Ubinuclein-2 (UBN2), Homo sapiens

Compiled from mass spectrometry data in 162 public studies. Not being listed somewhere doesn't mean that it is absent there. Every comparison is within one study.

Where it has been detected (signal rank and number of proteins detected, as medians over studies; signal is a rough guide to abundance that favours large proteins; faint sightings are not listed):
soleus muscle [no. 120 of 5800 (1 study)]
prostate cancer organoids [no. 900 of 7100 (1 study)]
NCI-H929 cells [no. 1200 of 8500 (1 study)]
peripheral blood leukemia cells [no. 1200 of 5800 (1 study)]
iPSC-derived cardiomyocytes [no. 1400 of 6500 (3 studies, 370 to 4200)]
JJN-3 cells [no. 2200 of 8400 (1 study)]
RC-K8 cells [no. 2300 of 7800 (1 study)]
A549 cells (Homo sapiens with Influenza A virus) [no. 2600 of 8600 (1 study)]
T-ALL cells [no. 2500 of 7500 (1 study)]
D283 Med cells [no. 2900 of 9600 (1 study)]
germinal vesicle oocytes [no. 2600 of 6000 (1 study)]
AsPC-1 cells [no. 2800 of 6700 (1 study)]
SEM cells [no. 3300 of 8100 (1 study)]
MDA-MB-468 cells [no. 3800 of 11000 (1 study)]
iPSC-derived cardiac cells [no. 3100 of 6800 (1 study)]
22Rv1 cells [no. 2800 of 5400 (2 studies, 2300 to 3300)]
NALM-6 cells [no. 3700 of 8100 (1 study)]
AMO-1 cells [no. 3000 of 5300 (1 study)]
Huh7 cells (Homo sapiens with MERS coronavirus) [no. 3500 of 6900 (1 study)]
iPSC-derived neurons [no. 3300 of 6300 (2 studies, 3200 to 3500)]
Flp-In T-REx 293 cells [no. 3900 of 8300 (1 study)]
iPSC-derived neuronal cells [no. 3700 of 7600 (1 study)]
OCI-Ly1 cells [no. 3900 of 7900 (1 study)]
mesenchymal stem cells [no. 3700 of 7200 (2 studies, 2900 to 4500)]
induced pluripotent stem cells [no. 3900 of 7800 (10 studies, middle half 3300 to 4700)]
BE(2)-C cells [no. 3800 of 7400 (1 study)]
K562 cells [no. 3800 of 7200 (12 studies, middle half 3400 to 4700)]
head and neck squamous cell carcinoma tumor [no. 4400 of 9200 (1 study)]
HEK293T cells [no. 3900 of 7200 (15 studies, middle half 3500 to 4500)]
iPSC-derived neural cells [no. 4300 of 8300 (1 study)]
HEK293 cells [no. 4400 of 8100 (11 studies, middle half 3900 to 5200)]
CD34+ hematopoietic stem/progenitor cells [no. 4100 of 7000 (1 study)]
prostate cancer cells [no. 4800 of 9600 (1 study)]
Huh7 cells (Homo sapiens with SARS coronavirus) [no. 4000 of 6500 (1 study)]
RKO cells [no. 4200 of 7100 (2 studies, 4000 to 4400)]
embryonic stem cells [no. 4500 of 8000 (4 studies, 3100 to 4800)]
MM.1S cells [no. 4400 of 7600 (2 studies, 3900 to 4900)]
Huh7 cells [no. 4400 of 7600 (5 studies, 3400 to 5100)]
SH-SY5Y cells [no. 4700 of 8100 (8 studies, middle half 4500 to 5500)]
U937 cells [no. 4000 of 5800 (2 studies, 3000 to 4900)]
LS180 cells [no. 5500 of 11000 (1 study)]
SK-N-BE(2) cells [no. 4600 of 7600 (1 study)]
BT-20 cells [no. 4800 of 8100 (1 study)]
HPAC cells [no. 4200 of 6100 (1 study)]
KBM-7 cells [no. 4700 of 7500 (1 study)]
trophectoderm-like cells [no. 5000 of 8600 (1 study)]
A-498 cells [no. 4700 of 7400 (1 study)]
MCF-7 cells [no. 4800 of 7900 (6 studies, 4300 to 5400)]
HT-29 cells [no. 5300 of 9400 (2 studies, 4400 to 6200)]
pancreatic neuroendocrine neoplasm [no. 4600 of 7000 (1 study)]
LNCaP cells [no. 5200 of 8800 (1 study)]
induced neurons [no. 4900 of 7600 (3 studies, 4200 to 6200)]
foreskin fibroblasts [no. 5300 of 9000 (1 study)]
lentoid bodies [no. 5200 of 8700 (1 study)]
1321N1 cells [no. 5900 of 11000 (1 study)]
SW620 cells [no. 5100 of 7900 (1 study)]
embryoid bodies [no. 4900 of 7200 (1 study)]
SK-MEL-28 cells [no. 6000 of 11000 (1 study)]
hESC-derived organoids [no. 4900 of 7200 (1 study)]
T-REx-293 cells [no. 5600 of 8900 (1 study)]
SW480 cells [no. 5200 of 7900 (1 study)]
iPSC-derived dopaminergic neurons [no. 5500 of 8800 (1 study)]
Huh7 cells (Homo sapiens with Severe acute respiratory syndrome coronavirus 2) [no. 5200 of 7600 (1 study)]
Jurkat cells [no. 5500 of 8400 (2 studies, 4800 to 6200)]
PC-3 cells [no. 5700 of 9000 (1 study)]
Flp-In 293 cells [no. 5300 of 7700 (1 study)]
Merkel cell carcinoma xenograft tumor (Homo sapiens with Mus musculus) [no. 6300 of 11000 (1 study)]
MEL202 R625G-DEG cells [no. 5500 of 7900 (1 study)]
HepG2 cells [no. 6000 of 9000 (2 studies, 5800 to 6200)]

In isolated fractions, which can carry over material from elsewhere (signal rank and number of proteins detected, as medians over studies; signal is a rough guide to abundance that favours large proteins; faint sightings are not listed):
HEK293T cells, SEC61b-positive ER membrane vesicles [no. 310 of 1700 (1 study)]
Huh7 cells, nucleus [no. 1000 of 4200 (1 study)]

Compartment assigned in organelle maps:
nucleus [NCI-H2009 cells, NCI-H727 cells, HEK293 cells, iNeurons]
nucleus, including nucleolus [HCC827 cells, NCI-H322 cells]

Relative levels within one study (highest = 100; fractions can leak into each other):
HCC1569 cells 100, HCC1187 cells 93, SK-BR-3 cells 86, LCC2 cells 76, down to BT-549 cells 54
SUM185PE cells 100, MDA-MB-453 cells 56, HCC1599 cells 54, MDA-MB-468 cells 53, down to BT-549 cells 41
P30-OHKUBO cells 100, TANOUE cells 81, MOLT-4 cells 67, RPMI-8402 cells 65, down to COG-LL-356h cells 29
AsPC-1 cells 100, HPAC cells 35, Panc 10.05 cells 14, SW1990 cells 10, down to MIA PaCa-2 cells 2
fractions of neural stem cells: nucleus 100, whole 25, cytosol 15
fractions of HEK293T cells: SEC61b-positive ER membrane vesicles 100, whole 8, microsomes 8

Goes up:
FBL knockdown vs scrambled control, 48 h, in cultured human cells: 1.4× (n=3)
FBL knockdown vs scrambled control, 96 h, in cultured human cells: 1.6× (n=3)
cPDS vs untreated, in human HEK293T cells: 1.6× (n=5)
elesclomol with CuCl2 vs vehicle (DMSO), in human HT-1080 fibrosarcoma cells: 1.4× (n=3)
ATG12 knockout vs wild type, in day-12 induced neurons derived from human H9 embryonic stem cells: 1.3× (n=3)
iPSC 201B7 vs parental dermal fibroblasts, in human induced pluripotent stem cells 201B7 vs human dermal fibroblasts HDF1388 in culture: quantified only in iPSC (n=3)
passage 0 vs day 17 of differentiation, in human induced pluripotent stem cells differentiated into keratinocytes in culture: 1.6× (n=5)
day 5 vs day 3 of doxycycline-induced NGN3 differentiation, in human NGN3-inducible iPSC-derived neurons (NGN3m line) differentiated in culture: 1.8× (n=3)
HSV-1 (MOI 1, 5 days) vs mock infection, in human iPSC-derived (KOLF2.1J) neurons differentiated for 21 days: 1.7× (n=3)
day 7 of differentiation vs day 0 iPSCs, in human Ff-I01 iPSCs differentiated into hepatocyte-like cells in 2D culture: 1.5× (n=3)
doxycycline-induced expanded PABPN1 (Ala16) vs vehicle, in soluble nuclear fraction of human MB135 myoblasts with inducible PABPN1 Ala16: 2.2× (n=3)
STARD7 shRNA knockdown vs control shRNA, in human MCF7 breast cancer cells: 1.5× (n=3)
olaparib plus abiraterone (24 h) vs untreated, in patient-derived organoids from metastatic prostate cancer (line B110L): 1.7× (n=2)

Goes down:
PeS-9 (4 µM, 48 h) vs DMSO vehicle, in human 22Rv1 prostate cancer cells: 1.7× (n=3)
cortical organoids (IDMA medium) vs undifferentiated iPSCs, in 10-week cortical organoids differentiated from human induced pluripotent stem cells vs human induced pluripotent stem cells (UCLiOO017-A-1 line): quantified only in iPSC (n=3)
DAP5 shRNA knockdown vs non-targeting shRNA, in human H9 embryonic stem cells grown on Matrigel after passage on mouse feeder fibroblasts: 2.6× (n=4)
polychromatophilic stage vs late basophilic stage, in FACS-sorted erythroid cells from in vitro differentiation of human CD34+ hematopoietic stem and progenitor cells: 1.7× (n=4)
chronic heat stress 39 °C for 4 days vs 37 °C, Hsp90α knockout, in human HEK293T cells: 1.8× (n=3)
chronic heat stress 39 °C for 4 days vs 37 °C, Hsp90β knockout, in human HEK293T cells: 1.8× (n=3)
miR-34a vs negative control siRNA, in human HEK293T cells: 1.4× (n=5)
abasic-modified miR-34a vs negative control siRNA, in human HEK293T cells: 1.5× (n=5)
PNPLA3-I148M vs wild-type PNPLA3, in human Hep3B hepatoma cells with endogenous PNPLA3 (HiBiT-tagged): 1.3× (n=8)
PHD2 and GSTP1 double knockout vs control, in human HT29 colorectal cancer cells: 1.8× (n=3)
induced hepatocytes vs iPSCs, both control, in induced hepatocytes differentiated from human iPSCs in culture vs human induced pluripotent stem cells: 1.7× (n=5)
day 1 vs day 0 of neuronal differentiation, in H9 human embryonic stem cells differentiating into induced neurons by NGN2 induction: 2.1× (n=2)
day 2 vs day 0 of neuronal differentiation, in H9 human embryonic stem cells differentiating into induced neurons by NGN2 induction: 2.1× (n=2)
day 4 vs day 0 of neuronal differentiation, in H9 human embryonic stem cells differentiating into induced neurons by NGN2 induction: 1.8× (n=2)
day 6 vs day 0 of neuronal differentiation, in H9 human embryonic stem cells differentiating into induced neurons by NGN2 induction: 1.8× (n=2); this study has 2 more such comparisons
day 7 of neuronal induction vs undifferentiated iPSCs, in human iPSC-derived cells carrying doxycycline-inducible NGN2, cultured feeder-free: 2.4× (n=3)
day 14 of neuronal induction vs undifferentiated iPSCs, in human iPSC-derived cells carrying doxycycline-inducible NGN2, cultured feeder-free: 2.4× (n=3)
day 60 vs day 5 of maturation, cTnC D65A mutant, in human iPSC-derived cardiomyocytes: quantified only in D65A day 5 (n=3)
day 17 of differentiation vs day 0, in human induced pluripotent stem cells differentiated into keratinocytes in culture: 2.1× (n=5)
day 7 of neuronal differentiation vs undifferentiated iPSCs, in human KOLF2.1J iPSCs differentiated into neurons in culture: 1.6× (n=5)
day 10 of neuronal differentiation vs undifferentiated iPSCs, in human KOLF2.1J iPSCs differentiated into neurons in culture: 2.3× (n=5)
day 14 of neuronal differentiation vs undifferentiated iPSCs, in human KOLF2.1J iPSCs differentiated into neurons in culture: 3× (n=5)
day 21 of neuronal differentiation vs undifferentiated iPSCs, in human KOLF2.1J iPSCs differentiated into neurons in culture: 3.7× (n=5)
day 28 of neuronal differentiation vs undifferentiated iPSCs, in human KOLF2.1J iPSCs differentiated into neurons in culture: 4.1× (n=5)
heat shock (0 h recovery) vs mock shock, in NP-40-soluble proteins of human K562 cells: 2.4× (n=3)
heat shock (1 h recovery) vs mock shock, in NP-40-soluble proteins of human K562 cells: 2.3× (n=3)
heat shock (2 h recovery) vs mock shock, in NP-40-soluble proteins of human K562 cells: 1.7× (n=3)
palbociclib (7 days) vs DMSO, in serum-containing medium, in human MDA-MB-231 breast cancer cells: 1.6× (n=2)
palbociclib (7 days) vs DMSO, serum-free medium for the last 24 h, in human MDA-MB-231 breast cancer cells: 1.5× (n=3)
E14 (1 µM, 18 h) vs DMSO, in human MM.1S multiple myeloma cells: 1.7× (n=4)
day 120 vs day 40 in hSYN1::dTomato+ neurons, in hSYN1::dTomato-positive cells FACS-sorted from telencephalic organoids grown from human H9 dual reporter stem cells: 1.6× (n=3)
sotorasib plus JWJ-01-306 vs sotorasib alone (5 days), in human pancreatic ductal adenocarcinoma cells: 1.7× (n=3)
day 8 vs day 0 of neuronal induction, 2D culture, in human ReNcell neural stem cells differentiated into neurons: 1.3× (n=2)
day 18 vs day 0 of neuronal induction, 2D culture, in human ReNcell neural stem cells differentiated into neurons: 1.5× (n=2)
FT671 vs DMSO, undifferentiated, in human SH-SY5Y neuroblastoma cells: 1.9× (n=3)
day 60 vs day 40, in intact dorsal forebrain-enriched telencephalic organoids grown from human H9 embryonic stem cells: 1.4× (n=3)
day 90 vs day 60, in intact dorsal forebrain-enriched telencephalic organoids grown from human H9 embryonic stem cells: 1.4× (n=3)
MVA infection (12 h) vs mock-infected (12 h), in PMA-differentiated human THP-1 macrophages: 1.4× (n=2)
MVA infection with cytosine arabinoside (12 h) vs mock-infected (12 h), in PMA-differentiated human THP-1 macrophages: 1.4× (n=2)
H2O2 (60 min) vs untreated, in chromatin fraction of human U2OS cells: 1.8× (n=4)

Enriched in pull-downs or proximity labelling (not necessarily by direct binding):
PU.1-BirA vs NLS-BirA, in BirA fusion streptavidin pull-downs from human CTV-1 cells: 3.4× (n=3)
PU.1 ΔQ-BirA vs NLS-BirA, in BirA fusion streptavidin pull-downs from human CTV-1 cells: 2.9× (n=3)
BirA*-GR pull-down vs BirA* alone, both with dexamethasone, in BioID streptavidin pull-downs of BirA*-GR from human Flp-In T-REx 293 cells vs streptavidin pull-downs of BirA* control from human Flp-In T-REx 293 cells: 450× (n=2)
anti-FLAG (FLAG-TCF7L1) pull-down vs IgG control, in chromatin immunoprecipitates from doxycycline-induced human H9-TCF7L1 embryonic stem cells: quantified only in FLAG-TCF7L1 (n=3)
GlcNAz labeling vs no GlcNAz, in GlcNAz click-chemistry pull-downs from human HEK293T cells: 7.3× (n=3)
N-terminal BirA-PAX3-FOXO1 proximity labelling vs BirA alone, in streptavidin pull-downs of biotinylated proteins from human HEK293T cells: 12× (n=4)
C-terminal BirA-PAX3-FOXO1 proximity labelling vs BirA alone, in streptavidin pull-downs of biotinylated proteins from human HEK293T cells: 22× (n=4)
organic solvent extraction followed by Ti4+-IMAC capture vs total cell lysate, in human 293T cells: quantified only in Ti4+-IMAC capture (n=3)
BioID-Myc-EYA4 pull-down vs BioID-Myc alone, in streptavidin pull-downs of biotinylated proteins from human HEK293T cells expressing BioID-Myc constructs: 5.2× (n=4)
TRMT112-BirA* pull-down vs BirA* alone, in BioID streptavidin pull-downs from human HEK293T cells: 11× (n=5)
TRMT112-BirA* pull-down vs eGFP-BirA*, in BioID streptavidin pull-downs from human HEK293T cells: 5.8× (n=5)
MAFG miniTurbo pull-down (DMSO) vs NLS-miniTurbo control, in streptavidin pull-downs of biotinylated proteins from human HEK293T cells expressing miniTurbo fusions: 14× (n=2)
ZNF746 miniTurbo pull-down (DMSO) vs NLS-miniTurbo control, in streptavidin pull-downs of biotinylated proteins from human HEK293T cells expressing miniTurbo fusions: quantified only in ZNF746 DMSO (n=3)
MBD3-3xFLAG pull-down vs untagged control pull-down, in anti-FLAG pull-downs from nuclear extract of human induced pluripotent stem cells: quantified only in MBD3-FLAG (n=3)
FOXA1-BioID vs GFP-BioID, in streptavidin pull-downs of BioID fusions from human LNCaP cells: 2.9× (n=3)
C/EBPα p42-BirA vs BirA alone, in neutravidin pull-downs of biotinylated proteins from human NB4 cells expressing BirA ligase: 19× (n=8)
C/EBPα p30-BirA vs BirA alone, in neutravidin pull-downs of biotinylated proteins from human NB4 cells expressing BirA ligase: 5.5× (n=4)
FOXA1-BioID vs GFP-BioID, in streptavidin pull-downs of BioID fusions from human NCI-H660 cells: quantified only in FOXA1 bait (n=3)
TurboID-TRIM52 pull-down vs TurboID-EGFP pull-down, both untreated, in streptavidin pull-downs of biotinylated proteins from human RKO cells expressing TurboID-TRIM52 vs streptavidin pull-downs of biotinylated proteins from human RKO cells expressing TurboID-EGFP: 4× (n=3)
TurboID-TRIM52 pull-down vs TurboID-EGFP pull-down, both with epoxomicin, in streptavidin pull-downs of biotinylated proteins from human RKO cells expressing TurboID-TRIM52 vs streptavidin pull-downs of biotinylated proteins from human RKO cells expressing TurboID-EGFP: 3.3× (n=3)
TurboID-PML wild type vs TurboID alone, in streptavidin pull-downs from human U2OS cell lines stably expressing TurboID constructs: quantified only in PML WT (n=3)
TurboID-PML 3MAS mutant vs TurboID alone, in streptavidin pull-downs from human U2OS cell lines stably expressing TurboID constructs: quantified only in PML 3MAS (n=3)
TurboID-PML wild type vs TurboID alone, both with arsenic trioxide, in streptavidin pull-downs from human U2OS cell lines stably expressing TurboID constructs: quantified only in PML WT ATO (n=3)
myc-BirA*-TLE1 proximity labelling vs myc-BirA* alone, in streptavidin pull-downs from human U2OS cells expressing myc-BirA* constructs: quantified only in TLE1 bait (n=2)
TurboID-TAp53β pull-down vs TurboID alone, in streptavidin pull-downs from human U2OS Flp-In T-REx cells expressing TurboID fusions, induced with tetracycline for 24 h: quantified only in TAp53β (n=3)
TurboID-Δ133p53α pull-down vs TurboID alone, in streptavidin pull-downs from human U2OS Flp-In T-REx cells expressing TurboID fusions, induced with tetracycline for 24 h: quantified only in Δ133p53α (n=3)
TurboID-Δ133p53β pull-down vs TurboID alone, in streptavidin pull-downs from human U2OS Flp-In T-REx cells expressing TurboID fusions, induced with tetracycline for 24 h: quantified only in Δ133p53β (n=3)
TurboID-Δ40p53α pull-down vs TurboID alone, in streptavidin pull-downs from human U2OS Flp-In T-REx cells expressing TurboID fusions, induced with tetracycline for 24 h: quantified only in Δ40p53α (n=3)
SUMO2/3 pull-down vs IgG control pull-down, vehicle-treated, in RIME chromatin pull-downs from human VCaP cells: quantified only in SUMO DMSO vehicle (n=3)

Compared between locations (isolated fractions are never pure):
nuclear fraction vs cytoplasmic fraction, in Homo sapiens HEK293F cells: quantified only in nucleus input (n=4)
nucleus vs whole cell input, in human neural stem cells: 4× higher (n=4)
nucleus vs cytosol, in human neural stem cells: 6.6× higher (n=4)

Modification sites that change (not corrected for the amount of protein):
K1074 acetylation (Q6ZU65): KANSL2 knockout vs wild type, in human JJN3 multiple myeloma cells: 1.6× lower (n=4)
K1148 acetylation (Q6ZU65): MS-275 (3 µM, 6 h) vs untreated, in human HAP1 cells: 1.5× higher (n=3)
K1148 acetylation (Q6ZU65): MS-275 (3 µM, 24 h) vs untreated, in human HAP1 cells: 2.4× higher (n=3)
K1148 acetylation (Q6ZU65): KANSL2 knockout vs wild type, in human JJN3 multiple myeloma cells: 1.3× lower (n=4)
K181 acetylation (Q6ZU65): KANSL2 knockout vs wild type, in human JJN3 multiple myeloma cells: 1.5× lower (n=4)
K572 acetylation (Q6ZU65): KANSL2 knockout vs wild type, in human JJN3 multiple myeloma cells: 2× lower (n=4)
K976 acetylation (Q6ZU65): HDAC3 knockout with catalytically inactive HDAC3 vs wild type, in human HAP1 cells: 1.6× higher (n=3)
S1036 phosphorylation (Q6ZU65): 10% serum (10 min) vs untreated, in human BT-474 cells: 5.8× lower (n=4)
S1036 phosphorylation (Q6ZU65): 10% serum (10 min) vs untreated, in human HaCaT cells: 2.9× lower (n=4)
S1036 phosphorylation (Q6ZU65): 10% serum (10 min) vs untreated, in human HepG2 cells: 2.3× lower (n=4)
S1123 phosphorylation (Q6ZU65): 10% serum (10 min) vs untreated, in human cardiac myocytes (HCM) in culture: 1.6× lower (n=4)
S1123 phosphorylation (Q6ZU65): 8 days vs 0 min of differentiation, in human pluripotent stem cells differentiating into cerebral organoids: 1.3× higher (n=4)
S13 phosphorylation (Q6ZU65): 10% serum (10 min) vs untreated, in human cardiac myocytes (HCM) in culture: 2.2× lower (n=4)
S13 phosphorylation (Q6ZU65): 10% serum (10 min) vs untreated, in human HaCaT cells: 1.8× lower (n=4)
S13 phosphorylation (Q6ZU65): 10% serum (10 min) vs untreated, in human ML-1 cells: 1.7× lower (n=4)
S584 phosphorylation (Q6ZU65): MRTX1257 (24 h) vs DMSO, in human NCI-H358 lung cancer cells: 1.3× higher (n=4)
S78 phosphorylation (Q6ZU65): 10% serum (10 min) vs untreated, in human HaCaT cells: 5.7× higher (n=4)
S78 phosphorylation (Q6ZU65): 10% serum (10 min) vs untreated, in human ML-1 cells: 9.4× higher (n=4)
T243 phosphorylation (Q6ZU65): 10% serum (10 min) vs untreated, in human DLD-1 cells: 2.4× higher (n=4)
T243 phosphorylation (Q6ZU65): 10% serum (10 min) vs untreated, in human HaCaT cells: 7.8× higher (n=4)
T243 phosphorylation (Q6ZU65): 10% serum (10 min) vs untreated, in human ML-1 cells: 5.2× higher (n=4)
T252 phosphorylation (Q6ZU65): MRTX1257 (24 h) vs DMSO, in human NCI-H358 lung cancer cells: 1.4× higher (n=4)
T252 phosphorylation (Q6ZU65): MRTX1257 (72 h) vs DMSO, in human SW837 colorectal cancer cells: 1.4× higher (n=4)
T575 phosphorylation (Q6ZU65): 4 days vs 0 min of differentiation, in human pluripotent stem cells differentiating into cerebral organoids: 1.4× higher (n=4)